Title: PC 16:0_20:4;O2

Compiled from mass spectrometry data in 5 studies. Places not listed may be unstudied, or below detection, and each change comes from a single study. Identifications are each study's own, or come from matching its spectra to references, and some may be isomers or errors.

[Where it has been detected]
- MDA-MB-231 cells (Homo sapiens)  1 study
- blood plasma (Homo sapiens)  1 study
- liver (Mus musculus)  1 study

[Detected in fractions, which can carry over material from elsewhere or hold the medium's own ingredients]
- skeletal muscle, mitochondria (Mus musculus)  1 study

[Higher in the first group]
- human MDA-MB-231 breast cancer cells; 10 µM RSL3 vs DMSO, 4 h: 2.9× (n=3)
- human MDA-MB-231 breast cancer cells; 1 µM compound 1 (2 h) vs DMSO: 2.6× (n=3)
- human MDA-MB-231 breast cancer cells; 3 µM compound 1 (2 h) vs DMSO: 3.5× (n=3)
- human MDA-MB-231 breast cancer cells; 10 µM compound 1 (2 h) vs DMSO: 3.4× (n=3)
- human MDA-MB-231 breast cancer cells; 1 µM compound 2 (2 h) vs DMSO: 2.5× (n=3); this study has 2 more such comparisons

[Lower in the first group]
- blood plasma of adult human donors; diabetic kidney disease vs healthy control: 1.7× (n=15)
- human MDA-MB-231 breast cancer cells; Zeb1 knockdown vs control shRNA, DMSO, 2 h: 22× (n=3)
- human MDA-MB-231 breast cancer cells; Zeb1 knockdown vs control shRNA, 1 µM RSL3, 2 h: 18× (n=3)
- human MDA-MB-231 breast cancer cells; 10 µM RSL3 (4 h) vs DMSO: 1.7× (n=3)